Heat shock cognate 70 kDa protein (hsc71), Oncorhynchus mykiss [P08108]

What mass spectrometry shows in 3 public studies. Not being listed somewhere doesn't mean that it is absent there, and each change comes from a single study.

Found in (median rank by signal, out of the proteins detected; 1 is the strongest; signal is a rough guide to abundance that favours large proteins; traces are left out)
- posterior intestinal mucosa (Oncorhynchus mykiss with Yersinia ruckeri); no. 31 of 1700 (1 study)
- alevin; no. 45 of 2300 (1 study)
- coelomic fluid; no. 180 of 430 (1 study)